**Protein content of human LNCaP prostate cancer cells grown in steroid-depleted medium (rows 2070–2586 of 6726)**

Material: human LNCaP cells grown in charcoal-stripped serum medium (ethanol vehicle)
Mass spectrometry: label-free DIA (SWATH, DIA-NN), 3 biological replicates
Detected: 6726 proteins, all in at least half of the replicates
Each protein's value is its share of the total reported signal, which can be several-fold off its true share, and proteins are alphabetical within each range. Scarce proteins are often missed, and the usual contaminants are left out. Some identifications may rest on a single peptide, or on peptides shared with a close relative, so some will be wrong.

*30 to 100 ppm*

| Symbol | Description |
| --- | --- |
| AASDHPPT | L-aminoadipate-semialdehyde dehydrogenase-phosphopantetheinyl transferase |
| ABAT | 4-aminobutyrate aminotransferase, mitochondrial |
| ABCB6 | ATP-binding cassette sub-family B member 6 |
| ACBD3 | Golgi resident protein GCP60 |
| ACIN1 | Apoptotic chromatin condensation inducer in the nucleus |
| ACSS2 | Acetyl-coenzyme A synthetase, cytoplasmic |
| ADAM10 | Disintegrin and metalloproteinase domain-containing protein 10 |
| ADAM15 | Disintegrin and metalloproteinase domain-containing protein 15 |
| ADAM9 | Disintegrin and metalloproteinase domain-containing protein 9 |
| ADD1 | Alpha-adducin |
| ADNP | Activity-dependent neuroprotector homeobox protein |
| ADPGK | ADP-dependent glucokinase |
| AFG2A | ATPase family gene 2 protein homolog A |
| AIF1L | Allograft inflammatory factor 1-like |
| AKAP8L | A-kinase anchor protein 8-like |
| ALG5 | Dolichyl-phosphate beta-glucosyltransferase |
| AMACR | Alpha-methylacyl-CoA racemase |
| AMPD2 | AMP deaminase 2 |
| ANP32E | Acidic leucine-rich nuclear phosphoprotein 32 family member E |
| AP1M1 | AP-1 complex subunit mu-1 |
| AP1S1 | AP-1 complex subunit sigma-1A |
| AP3B1 | AP-3 complex subunit beta-1 |
| APOO | MICOS complex subunit MIC26 |
| APPL1 | DCC-interacting protein 13-alpha |
| APTX | Aprataxin |
| AQR | RNA helicase aquarius |
| AR | Androgen receptor |
| ARAF | Serine/threonine-protein kinase A-Raf |
| ARFGAP3 | ADP-ribosylation factor GTPase-activating protein 3 |
| ARFIP1 | Arfaptin-1 |
| ARFIP2 | Arfaptin-2 |
| ARGLU1 | Arginine and glutamate-rich protein 1 |
| ARHGEF16 | Rho guanine nucleotide exchange factor 16 |
| ARIH1 | E3 ubiquitin-protein ligase ARIH1 |
| ARL2BP | ADP-ribosylation factor-like protein 2-binding protein |
| ARMC10 | Armadillo repeat-containing protein 10 |
| ARMT1 | Damage-control phosphatase ARMT1 |
| ARPC1B | Actin-related protein 2/3 complex subunit 1B |
| ARPP19 | cAMP-regulated phosphoprotein 19 |
| AS3MT | Arsenite methyltransferase |
| ASF1A | Histone chaperone ASF1A |
| ATAD1 | Outer mitochondrial transmembrane helix translocase |
| ATAD3B | ATPase family AAA domain-containing protein 3B |
| ATG3 | Ubiquitin-like-conjugating enzyme ATG3 |
| ATP13A1 | Endoplasmic reticulum transmembrane helix translocase |
| ATP5MC1/ATP5MC3/ATP5MC2 | ATP synthase F(0) complex subunit C1, mitochondrial |
| ATP6AP2 | Renin receptor |
| ATP6V1C1 | V-type proton ATPase subunit C 1 |
| BCL7C | B-cell CLL/lymphoma 7 protein family member C |
| BIN1 | Myc box-dependent-interacting protein 1 |
| BPNT2 | Golgi-resident adenosine 3',5'-bisphosphate 3'-phosphatase |
| BRD4 | Bromodomain-containing protein 4 |
| BUD23 | 18S rRNA (guanine-N(7))-methyltransferase |
| BUD31 | Protein BUD31 homolog |
| C11orf68 | UPF0696 protein C11orf68 |
| C1D | Nuclear nucleic acid-binding protein C1D |
| C5orf22 | UPF0489 protein C5orf22 |
| C9orf78 | Splicing factor C9orf78 |
| CAPZA2 | F-actin-capping protein subunit alpha-2 |
| CAST | Calpastatin |
| CBFB | Core-binding factor subunit beta |
| CBX8 | Chromobox protein homolog 8 |
| CCDC134 | Coiled-coil domain-containing protein 134 |
| CD2BP2 | CD2 antigen cytoplasmic tail-binding protein 2 |
| CD47 | Leukocyte surface antigen CD47 |
| CDC123 | Translation initiation factor eIF2 assembly protein |
| CDK2 | Cyclin-dependent kinase 2 |
| CDK5 | Cyclin-dependent kinase 5 |
| CDK5RAP3 | CDK5 regulatory subunit-associated protein 3 |
| CDK9 | Cyclin-dependent kinase 9 |
| CFDP1 | Craniofacial development protein 1 |
| CHERP | Calcium homeostasis endoplasmic reticulum protein |
| CHID1 | Chitinase domain-containing protein 1 |
| CHTOP | Chromatin target of PRMT1 protein |
| CIAO1 | Probable cytosolic iron-sulfur protein assembly protein CIAO1 |
| CLCC1 | Chloride channel CLIC-like protein 1 |
| CLIC4 | Chloride intracellular channel protein 4 |
| CLINT1 | Clathrin interactor 1 |
| CLN6 | Ceroid-lipofuscinosis neuronal protein 6 |
| COA7 | Cytochrome c oxidase assembly factor 7 |
| COG3 | Conserved oligomeric Golgi complex subunit 3 |
| COMTD1 | Catechol O-methyltransferase domain-containing protein 1 |
| COPE | Coatomer subunit epsilon |
| COPG2 | Coatomer subunit gamma-2 |
| CORO1C | Coronin-1C |
| COTL1 | Coactosin-like protein |
| COX20 | Cytochrome c oxidase assembly protein COX20, mitochondrial |
| CPD | Carboxypeptidase D |
| CROT | Peroxisomal carnitine O-octanoyltransferase |
| CSK | Tyrosine-protein kinase CSK |
| CSTF2T | Cleavage stimulation factor subunit 2 tau variant |
| CTNNBL1 | Beta-catenin-like protein 1 |
| CUL3 | Cullin-3 |
| CUL5 | Cullin-5 |
| CWC15 | Spliceosome-associated protein CWC15 homolog |
| CYB561 | Transmembrane ascorbate-dependent reductase CYB561 |
| CYRIB | CYFIP-related Rac1 interactor B |
| DBR1 | Lariat debranching enzyme |
| DCAF13 | DDB1- and CUL4-associated factor 13 |
| DCP1A | mRNA-decapping enzyme 1A |
| DCTN4 | Dynactin subunit 4 |
| DDX20 | Probable ATP-dependent RNA helicase DDX20 |
| DDX3Y | ATP-dependent RNA helicase DDX3Y |
| DDX49 | Probable ATP-dependent RNA helicase DDX49 |
| DEGS1 | Sphingolipid delta(4)-desaturase DES1 |
| DHODH | Dihydroorotate dehydrogenase (quinone), mitochondrial |
| DHPS | Deoxyhypusine synthase |
| DHX29 | ATP-dependent RNA helicase DHX29 |
| DHX30 | ATP-dependent RNA helicase DHX30 |
| DIMT1 | Dimethyladenosine transferase |
| DNAJC2 | DnaJ homolog subfamily C member 2 |
| DNM3 | Dynamin-3 |
| DNPEP | Aspartyl aminopeptidase |
| DNTTIP2 | Deoxynucleotidyltransferase terminal-interacting protein 2 |
| DPCD | Protein DPCD |
| DUSP12 | Dual specificity protein phosphatase 12 |
| DYNLL1 | Dynein light chain 1, cytoplasmic |
| EDC3 | Enhancer of mRNA-decapping protein 3 |
| EIF2B1 | Translation initiation factor eIF2B subunit alpha |
| ELP3 | Elongator complex protein 3 |
| EMC2 | ER membrane protein complex subunit 2 |
| EMC6 | ER membrane protein complex subunit 6 |
| EMC7 | Endoplasmic reticulum membrane protein complex subunit 7 |
| EMC8 | ER membrane protein complex subunit 8 |
| ENY2 | Transcription and mRNA export factor ENY2 |
| EPB41L1 | Band 4.1-like protein 1 |
| EPHX2 | Bifunctional epoxide hydrolase 2 |
| EPS15L1 | Epidermal growth factor receptor substrate 15-like 1 |
| ERG28 | Ergosterol biosynthetic protein 28 homolog |
| ERO1A | ERO1-like protein alpha |
| EXOSC1 | Exosome complex component CSL4 |
| F11R | Junctional adhesion molecule A |
| FAAH | Fatty-acid amide hydrolase 1 |
| FAF1 | FAS-associated factor 1 |
| FAHD2A | Oxaloacetate tautomerase FAHD2A, mitochondrial |
| FAM114A1 | Protein NOXP20 |
| FAM114A2 | Protein FAM114A2 |
| FAM120C | Constitutive coactivator of PPAR-gamma-like protein 2 |
| FAM3C | Protein FAM3C |
| FDFT1 | Squalene synthase |
| FIP1L1 | Pre-mRNA 3'-end-processing factor FIP1 |
| FKBP11 | Peptidyl-prolyl cis-trans isomerase FKBP11 |
| FKBP8 | Peptidyl-prolyl cis-trans isomerase FKBP8 |
| FLII | Protein flightless-1 homolog |
| FLOT1 | Flotillin-1 |
| FLOT2 | Flotillin-2 |
| FMR1 | Fragile X messenger ribonucleoprotein 1 |
| FN3KRP | Ketosamine-3-kinase |
| FOXA1 | Hepatocyte nuclear factor 3-alpha |
| FOXK1 | Forkhead box protein K1 |
| FOXRED1 | FAD-dependent oxidoreductase domain-containing protein 1 |
| FUCA1 | Tissue alpha-L-fucosidase |
| FUNDC2 | FUN14 domain-containing protein 2 |
| GABARAPL2 | Gamma-aminobutyric acid receptor-associated protein-like 2 |
| GADD45GIP1 | Large ribosomal subunit protein mL64 |
| GALK2 | N-acetylgalactosamine kinase |
| GALNT7 | N-acetylgalactosaminyltransferase 7 |
| GBF1 | Golgi-specific brefeldin A-resistance guanine nucleotide exchange factor 1 |
| GCAT | 2-amino-3-ketobutyrate coenzyme A ligase, mitochondrial |
| GFM2 | Ribosome-releasing factor 2, mitochondrial |
| GLA | Alpha-galactosidase A |
| GLB1 | Beta-galactosidase |
| GLYR1 | Cytokine-like nuclear factor N-PAC |
| GM2A | Ganglioside GM2 activator |
| GMDS | GDP-mannose 4,6 dehydratase |
| GMPPA | Mannose-1-phosphate guanylyltransferase regulatory subunit alpha |
| GMPR2 | GMP reductase 2 |
| GORASP2 | Golgi reassembly-stacking protein 2 |
| GPAA1 | GPI-anchor transamidase component GPAA1 |
| GPD1L | Glycerol-3-phosphate dehydrogenase 1-like protein |
| GPX1 | Glutathione peroxidase 1 |
| GPX4 | Phospholipid hydroperoxide glutathione peroxidase GPX4 |
| GRK2 | Beta-adrenergic receptor kinase 1 |
| GSK3B | Glycogen synthase kinase-3 beta |
| GTF2E2 | Transcription initiation factor IIE subunit beta |
| GTF2F1 | General transcription factor IIF subunit 1 |
| GTF2F2 | General transcription factor IIF subunit 2 |
| GTF3C5 | General transcription factor 3C polypeptide 5 |
| GTPBP10 | GTP-binding protein 10 |
| GULP1 | PTB domain-containing engulfment adapter protein 1 |
| H2AC4/H2AC25/H2AC6 | Histone H2A type 1-B/E |
| HACD2 | Very-long-chain (3R)-3-hydroxyacyl-CoA dehydratase 2 |
| HDDC3 | Guanosine-3',5'-bis(diphosphate) 3'-pyrophosphohydrolase MESH1 |
| HEXIM1 | Protein HEXIM1 |
| HMGN2 | Non-histone chromosomal protein HMG-17 |
| HMGN5 | High mobility group nucleosome-binding domain-containing protein 5 |
| HMOX2 | Heme oxygenase 2 |
| HOGA1 | 4-hydroxy-2-oxoglutarate aldolase, mitochondrial |
| HPRT1 | Hypoxanthine-guanine phosphoribosyltransferase |
| HSD17B12 | Very-long-chain 3-oxoacyl-CoA reductase |
| HSP90AA2P | Heat shock protein HSP 90-alpha A2 |
| HSPA14 | Heat shock 70 kDa protein 14 |
| HTATSF1 | 17S U2 SnRNP complex component HTATSF1 |
| HTRA2 | Serine protease HTRA2, mitochondrial |
| IMP3 | U3 small nucleolar ribonucleoprotein protein IMP3 |
| INTS1 | Integrator complex subunit 1 |
| INTS7 | Integrator complex subunit 7 |
| IPO5 | Importin-5 |
| IPO8 | Importin-8 |
| IRGQ | Immunity-related GTPase family Q protein |
| ITPA | Inosine triphosphate pyrophosphatase |
| IWS1 | Protein IWS1 homolog |
| JAGN1 | Protein jagunal homolog 1 |
| JMJD6 | Bifunctional arginine demethylase and lysyl-hydroxylase JMJD6 |
| KCTD5 | BTB/POZ domain-containing protein KCTD5 |
| KDM1A | Lysine-specific histone demethylase 1A |
| KIAA2013 | Uncharacterized protein KIAA2013 |
| KIF1A | Kinesin-like protein KIF1A |
| KLC1 | Kinesin light chain 1 |
| KMT2C | Histone-lysine N-methyltransferase 2C |
| KPNA4 | Importin subunit alpha-3 |
| KRI1 | Protein KRI1 homolog |
| KRR1 | KRR1 small subunit processome component homolog |
| LAMTOR1 | Ragulator complex protein LAMTOR1 |
| LAMTOR4 | Ragulator complex protein LAMTOR4 |
| LARP4 | La-related protein 4 |
| LARP4B | La-related protein 4B |
| LIPA | Lysosomal acid lipase/cholesteryl ester hydrolase |
| LLPH | Protein LLP homolog |
| LNPEP | Leucyl-cystinyl aminopeptidase |
| LRRC40 | Leucine-rich repeat-containing protein 40 |
| LSR | Lipolysis-stimulated lipoprotein receptor |
| LYAR | Cell growth-regulating nucleolar protein |
| LYPLA2 | Acyl-protein thioesterase 2 |
| LZIC | Protein LZIC |
| MAGED2 | Melanoma-associated antigen D2 |
| MAGT1 | Dolichyl-diphosphooligosaccharide--protein glycosyltransferase subunit MAGT1 |
| MAK16 | Protein MAK16 homolog |
| MAP1LC3A | Microtubule-associated protein 1 light chain 3 alpha |
| MAP2K3 | Dual specificity mitogen-activated protein kinase kinase 3 |
| MAPK3 | Mitogen-activated protein kinase 3 |
| MAPKAPK5 | MAP kinase-activated protein kinase 5 |
| MAST3 | Microtubule-associated serine/threonine-protein kinase 3 |
| MCMBP | Mini-chromosome maintenance complex-binding protein |
| MDC1 | Mediator of DNA damage checkpoint protein 1 |
| MDP1 | Magnesium-dependent phosphatase 1 |
| MECR | Enoyl-[acyl-carrier-protein] reductase, mitochondrial |
| MEPCE | 7SK snRNA methylphosphate capping enzyme |
| MGAT2 | Alpha-1,6-mannosyl-glycoprotein 2-beta-N-acetylglucosaminyltransferase |
| MICOS10 | MICOS complex subunit MIC10 |
| MIEN1 | Migration and invasion enhancer 1 |
| MIPEP | Mitochondrial intermediate peptidase |
| MLH1 | DNA mismatch repair protein Mlh1 |
| MMUT | Methylmalonyl-CoA mutase, mitochondrial |
| MOB4 | MOB-like protein phocein |
| MOGS | Mannosyl-oligosaccharide glucosidase |
| MPG | DNA-3-methyladenine glycosylase |
| MRE11 | Double-strand break repair protein MRE11 |
| MRPL12 | Large ribosomal subunit protein bL12m |
| MRPL16 | Large ribosomal subunit protein uL16m |
| MRPL2 | Large ribosomal subunit protein uL2m |
| MRPL20 | Large ribosomal subunit protein bL20m |
| MRPL40 | Large ribosomal subunit protein mL40 |
| MRPL48 | Large ribosomal subunit protein mL48 |
| MRPL49 | Large ribosomal subunit protein mL49 |
| MRPS11 | Small ribosomal subunit protein uS11m |
| MRPS15 | Small ribosomal subunit protein uS15m |
| MRPS31 | Small ribosomal subunit protein mS31 |
| MRPS9 | Small ribosomal subunit protein uS9m |
| MRRF | Ribosome-recycling factor, mitochondrial |
| MSI2 | RNA-binding protein Musashi homolog 2 |
| MT-ND1 | NADH-ubiquinone oxidoreductase chain 1 |
| MT-ND4 | NADH-ubiquinone oxidoreductase chain 4 |
| MTFP1 | Mitochondrial fission process protein 1 |
| MTX1 | Metaxin-1 |
| NAPG | Gamma-soluble NSF attachment protein |
| NARS2 | Asparaginyl-tRNA synthetase |
| NAXD | ATP-dependent (S)-NAD(P)H-hydrate dehydratase |
| NCAPD2 | Condensin complex subunit 1 |
| NCAPH | Condensin complex subunit 2 |
| NCK1 | SH2/SH3 adapter protein NCK1 |
| NDUFA2 | NADH dehydrogenase [ubiquinone] 1 alpha subcomplex subunit 2 |
| NDUFA5 | NADH dehydrogenase [ubiquinone] 1 alpha subcomplex subunit 5 |
| NDUFAF3 | NADH dehydrogenase [ubiquinone] 1 alpha subcomplex assembly factor 3 |
| NDUFB1 | NADH dehydrogenase [ubiquinone] 1 beta subcomplex subunit 1 |
| NDUFS5 | NADH dehydrogenase [ubiquinone] iron-sulfur protein 5 |
| NELFA | Negative elongation factor A |
| NELFCD | Negative elongation factor C/D |
| NEMF | Ribosome quality control complex subunit NEMF |
| NFYC | Nuclear transcription factor Y subunit gamma |
| NHLRC2 | NHL repeat-containing protein 2 |
| NMD3 | 60S ribosomal export protein NMD3 |
| NOL6 | Nucleolar protein 6 |
| NOP9 | Nucleolar protein 9 |
| NUDCD1 | NudC domain-containing protein 1 |
| NUDT16 | U8 snoRNA-decapping enzyme |
| NUDT16L1 | Tudor-interacting repair regulator protein |
| NUDT4 | Diphosphoinositol polyphosphate phosphohydrolase 2 |
| NUDT8 | Mitochondrial coenzyme A diphosphatase NUDT8 |
| NUFIP2 | FMR1-interacting protein NUFIP2 |
| NUP133 | Nuclear pore complex protein Nup133 |
| NUP160 | Nuclear pore complex protein Nup160 |
| NUP58 | Nucleoporin p58/p45 |
| NUP88 | Nuclear pore complex protein Nup88 |
| NYX | Nyctalopin |
| OSGEP | tRNA N6-adenosine threonylcarbamoyltransferase |
| OXA1L | Mitochondrial inner membrane protein OXA1L |
| OXSM | 3-oxoacyl-[acyl-carrier-protein] synthase, mitochondrial |
| PAK4 | Serine/threonine-protein kinase PAK 4 |
| PALS2 | Protein PALS2 |
| PARN | Poly(A)-specific ribonuclease PARN |
| PAXX | Protein PAXX |
| PBRM1 | Protein polybromo-1 |
| PCBD2 | Pterin-4-alpha-carbinolamine dehydratase 2 |
| PCBP3 | Poly(rC)-binding protein 3 |
| PCYT1A | Choline-phosphate cytidylyltransferase A |
| PDCD10 | Programmed cell death protein 10 |
| PDCD11 | Protein RRP5 homolog |
| PDCD2L | Programmed cell death protein 2-like |
| PDCL3 | Phosducin-like protein 3 |
| PDIA5 | Protein disulfide-isomerase A5 |
| PDK1 | [Pyruvate dehydrogenase (acetyl-transferring)] kinase isozyme 1, mitochondrial |
| PDS5A | Sister chromatid cohesion protein PDS5 homolog A |
| PDXP | Chronophin |
| PECR | Peroxisomal trans-2-enoyl-CoA reductase |
| PELO | Protein pelota homolog |
| PEX11B | Peroxisomal membrane protein 11B |
| PFKFB2 | 6-phosphofructo-2-kinase/fructose-2,6-bisphosphatase 2 |
| PHAX | Phosphorylated adapter RNA export protein |
| PHC2 | Polyhomeotic-like protein 2 |
| PHRF1 | PHD and RING finger domain-containing protein 1 |
| PI4KA | Phosphatidylinositol 4-kinase alpha |
| PICALM | Phosphatidylinositol-binding clathrin assembly protein |
| PIGT | GPI-anchor transamidase component PIGT |
| PITPNB | Phosphatidylinositol transfer protein beta isoform |
| PKLR | Pyruvate kinase PKLR |
| PKN2 | Serine/threonine-protein kinase N2 |
| PLCB4 | 1-phosphatidylinositol 4,5-bisphosphate phosphodiesterase beta-4 |
| POFUT1 | GDP-fucose protein O-fucosyltransferase 1 |
| POGZ | Pogo transposable element with ZNF domain |
| POLE3 | DNA polymerase epsilon subunit 3 |
| POLR1A | DNA-directed RNA polymerase I subunit RPA1 |
| POLR1D | DNA-directed RNA polymerases I and III subunit RPAC2 |
| POLR2B | DNA-directed RNA polymerase II subunit RPB2 |
| POLR2K | DNA-directed RNA polymerases I, II, and III subunit RPABC4 |
| POLR3C | DNA-directed RNA polymerase III subunit RPC3 |
| POP1 | Ribonucleases P/MRP protein subunit POP1 |
| PPAN | Suppressor of SWI4 1 homolog |
| PPIL3 | Peptidyl-prolyl cis-trans isomerase-like 3 |
| PPP1R10 | Serine/threonine-protein phosphatase 1 regulatory subunit 10 |
| PPP1R7 | Protein phosphatase 1 regulatory subunit 7 |
| PPP1R8 | Nuclear inhibitor of protein phosphatase 1 |
| PPP2R5D | Serine/threonine-protein phosphatase 2A 56 kDa regulatory subunit delta isoform |
| PPP5C | Serine/threonine-protein phosphatase 5 |
| PPWD1 | Peptidylprolyl isomerase domain and WD repeat-containing protein 1 |
| PRKRA | Interferon-inducible double-stranded RNA-dependent protein kinase activator A |
| PRPF3 | U4/U6 small nuclear ribonucleoprotein Prp3 |
| PRPF4 | U4/U6 small nuclear ribonucleoprotein Prp4 |
| PRRC2C | Protein PRRC2C |
| PTCD3 | Small ribosomal subunit protein mS39 |
| PTGFRN | Prostaglandin F2 receptor negative regulator |
| PTGR1 | Prostaglandin reductase 1 |
| PTPN11 | Tyrosine-protein phosphatase non-receptor type 11 |
| PTPN23 | Tyrosine-protein phosphatase non-receptor type 23 |
| PUM1 | Pumilio homolog 1 |
| PUS7 | Pseudouridylate synthase 7 homolog |
| PWP2 | Periodic tryptophan protein 2 homolog |
| QKI | KH domain-containing RNA-binding protein QKI |
| QTRT1 | Queuine tRNA-ribosyltransferase catalytic subunit 1 |
| RAB1A | Ras-related protein Rab-1A |
| RAB3GAP2 | Rab3 GTPase-activating protein non-catalytic subunit |
| RAB5A | Ras-related protein Rab-5A |
| RAB5B | Ras-related protein Rab-5B |
| RAB9A | Ras-related protein Rab-9A |
| RABGAP1 | Rab GTPase-activating protein 1 |
| RABGGTA | Geranylgeranyl transferase type-2 subunit alpha |
| RABIF | Guanine nucleotide exchange factor MSS4 |
| RABL3 | Rab-like protein 3 |
| RABL6 | Rab-like protein 6 |
| RANBP6 | Ran-binding protein 6 |
| RAP1GDS1 | Rap1 GTPase-GDP dissociation stimulator 1 |
| RBM47 | RNA-binding protein 47 |
| RCL1 | RNA 3'-terminal phosphate cyclase-like protein |
| RCOR1 | REST corepressor 1 |
| RDH13 | Retinol dehydrogenase 13 |
| REEP6 | Receptor expression-enhancing protein 6 |
| RGPD3/RGPD4 | RanBP2-like and GRIP domain-containing protein 3 |
| RHOT1 | Mitochondrial Rho GTPase 1 |
| RIDA | 2-iminobutanoate/2-iminopropanoate deaminase |
| RNASEH2A | Ribonuclease H2 subunit A |
| RNASEH2C | Ribonuclease H2 subunit C |
| RNASET2 | Ribonuclease T2 |
| RNF114 | E3 ubiquitin-protein ligase RNF114 |
| RPAIN | RPA-interacting protein |
| RPL36AL | Ribosomal protein eL42-like |
| RPS6KB2 | Ribosomal protein S6 kinase beta-2 |
| RRP1 | Ribosomal RNA processing protein 1 homolog A |
| RRP15 | RRP15-like protein |
| RSRC2 | Arginine/serine-rich coiled-coil protein 2 |
| SAE1 | SUMO-activating enzyme subunit 1 |
| SAMHD1 | Deoxynucleoside triphosphate triphosphohydrolase SAMHD1 |
| SARG | Specifically androgen-regulated gene protein |
| SART1 | U4/U6.U5 tri-snRNP-associated protein 1 |
| SBNO1 | Protein strawberry notch homolog 1 |
| SCO2 | Protein SCO2 homolog, mitochondrial |
| SDHC | Succinate dehydrogenase cytochrome b560 subunit, mitochondrial |
| SEH1L | Nucleoporin SEH1 |
| SEPTIN3 | Neuronal-specific septin-3 |
| SERPINB5 | Serpin B5 |
| SETD3 | Actin-histidine N-methyltransferase |
| SETD7 | Histone-lysine N-methyltransferase SETD7 |
| SF3B4 | Splicing factor 3B subunit 4 |
| SFXN2 | Sideroflexin-2 |
| SFXN3 | Sideroflexin-3 |
| SGPL1 | Sphingosine-1-phosphate lyase 1 |
| SGSH | N-sulphoglucosamine sulphohydrolase |
| SH3BGRL | Adapter SH3BGRL |
| SH3BGRL3 | SH3 domain-binding glutamic acid-rich-like protein 3 |
| SHPK | Sedoheptulokinase |
| SHTN1 | Shootin-1 |
| SLC12A2 | Solute carrier family 12 member 2 |
| SLC25A15 | Mitochondrial ornithine transporter 1 |
| SLC27A2 | Long-chain fatty acid transport protein 2 |
| SLC31A1 | High affinity copper uptake protein 1 |
| SLC44A2 | Choline transporter-like protein 2 |
| SLC4A4 | Electrogenic sodium bicarbonate cotransporter 1 |
| SMARCA4 | SWI/SNF-related matrix-associated actin-dependent regulator of chromatin subfamily A member 4 |
| SMARCD1 | SWI/SNF-related matrix-associated actin-dependent regulator of chromatin subfamily D member 1 |
| SMARCE1 | SWI/SNF-related matrix-associated actin-dependent regulator of chromatin subfamily E member 1 |
| SMIM20 | Small integral membrane protein 20 |
| SNAP29 | Synaptosomal-associated protein 29 |
| SNX6 | Sorting nexin-6 |
| SPON2 | Spondin-2 |
| SPTAN1 | Spectrin alpha chain, non-erythrocytic 1 |
| SRC | Proto-oncogene tyrosine-protein kinase Src |
| SRPK1 | SRSF protein kinase 1 |
| SRPRA | Signal recognition particle receptor subunit alpha |
| SRSF11 | Serine/arginine-rich splicing factor 11 |
| ST3GAL1 | CMP-N-acetylneuraminate-beta-galactosamide-alpha-2,3-sialyltransferase 1 |
| STAT3 | Signal transducer and activator of transcription 3 |
| SULT1A1 | Sulfotransferase 1A1 |
| SUN2 | SUN domain-containing protein 2 |
| SUPT4H1 | Transcription elongation factor SPT4 |
| SUPT5H | Transcription elongation factor SPT5 |
| SURF6 | Surfeit locus protein 6 |
| TACO1 | Translational activator of cytochrome c oxidase 1 |
| TANC1 | Protein TANC1 |
| TAOK3 | Serine/threonine-protein kinase TAO3 |
| TATDN1 | Deoxyribonuclease TATDN1 |
| TAX1BP3 | Tax1-binding protein 3 |
| TBC1D15 | TBC1 domain family member 15 |
| TBC1D17 | TBC1 domain family member 17 |
| TBC1D30 | TBC1 domain family member 30 |
| TCAF1 | TRPM8 channel-associated factor 1 |
| TCEAL4 | Transcription elongation factor A protein-like 4 |
| TENM2 | Teneurin-2 |
| THNSL1 | Threonine synthase-like 1 |
| THOC3 | THO complex subunit 3 |
| THOC5 | THO complex subunit 5 |
| THOC6 | THO complex subunit 6 |
| THTPA | Thiamine-triphosphatase |
| TIGAR | Fructose-2,6-bisphosphatase TIGAR |
| TIMM21 | Mitochondrial import inner membrane translocase subunit Tim21 |
| TIMM22 | Mitochondrial import inner membrane translocase subunit Tim22 |
| TIPRL | TIP41-like protein |
| TM9SF1 | Transmembrane 9 superfamily member 1 |
| TM9SF2 | Transmembrane 9 superfamily member 2 |
| TMA16 | Translation machinery-associated protein 16 |
| TMEM11 | Transmembrane protein 11, mitochondrial |
| TMEM14C | Transmembrane protein 14C |
| TMEM160 | Transmembrane protein 160 |
| TMEM214 | Transmembrane protein 214 |
| TMEM223 | Transmembrane protein 223 |
| TMEM258 | Dolichyl-diphosphooligosaccharide--protein glycosyltransferase subunit TMEM258 |
| TMEM38B | Trimeric intracellular cation channel type B |
| TMEM87A | Transmembrane protein 87A |
| TMPRSS2 | Transmembrane protease serine 2 |
| TOLLIP | Toll-interacting protein |
| TOM1L1 | TOM1-like protein 1 |
| TOM1L2 | TOM1-like protein 2 |
| TP53BP1 | TP53-binding protein 1 |
| TP53RK | EKC/KEOPS complex subunit TP53RK |
| TPMT | Thiopurine S-methyltransferase |
| TSG101 | Tumor susceptibility gene 101 protein |
| TSNAX | Translin-associated protein X |
| TSPYL1 | Testis-specific Y-encoded-like protein 1 |
| TUT4 | Terminal uridylyltransferase 4 |
| UBE2G1 | Ubiquitin-conjugating enzyme E2 G1 |
| UBE2R2 | Ubiquitin-conjugating enzyme E2 R2 |
| UBE2S | Ubiquitin-conjugating enzyme E2 S |
| UBE3C | Ubiquitin-protein ligase E3C |
| UBXN7 | UBX domain-containing protein 7 |
| UGT2B17 | UDP-glucuronosyltransferase 2B17 |
| UNG | Uracil-DNA glycosylase |
| USP9X | Ubiquitin carboxyl-terminal hydrolase 9X |
| UTP15 | U3 small nucleolar RNA-associated protein 15 homolog |
| UTP18 | U3 small nucleolar RNA-associated protein 18 homolog |
| UTP20 | Small subunit processome component 20 homolog |
| UTP4 | U3 small nucleolar RNA-associated protein 4 homolog |
| UTRN | Utrophin |
| UVRAG | UV radiation resistance-associated gene protein |
| VAMP3 | Vesicle-associated membrane protein 3 |
| VAMP8 | Vesicle-associated membrane protein 8 |
| VKORC1L1 | Vitamin K epoxide reductase complex subunit 1-like protein 1 |
| VPS11 | Vacuolar protein sorting-associated protein 11 homolog |
| VPS26B | Vacuolar protein sorting-associated protein 26B |
| VPS4B | Vacuolar protein sorting-associated protein 4B |
| VRK1 | Serine/threonine-protein kinase VRK1 |
| WAC | WW domain-containing adapter protein with coiled-coil |
| WARS2 | Tryptophan--tRNA ligase, mitochondrial |
| WDHD1 | WD repeat and HMG-box DNA-binding protein 1 |
| WDR3 | WD repeat-containing protein 3 |
| WDR36 | WD repeat-containing protein 36 |
| WDR5 | WD repeat-containing protein 5 |
| YAP1 | Transcriptional coactivator YAP1 |
| YARS2 | Tyrosine--tRNA ligase, mitochondrial |
| YES1 | Tyrosine-protein kinase Yes |
| YIPF4 | Protein YIPF4 |
| ZBTB10 | Zinc finger and BTB domain-containing protein 10 |
| ZC3H15 | Zinc finger CCCH domain-containing protein 15 |
| ZFR | Zinc finger RNA-binding protein |
| ZNF326 | DBIRD complex subunit ZNF326 |
| ZNF593 | Zinc finger protein 593 |
| ZNF598 | E3 ubiquitin-protein ligase ZNF598 |
| ZNF732 | Zinc finger protein 732 |
| ZW10 | Centromere/kinetochore protein zw10 homolog |
| ZYX | Zyxin |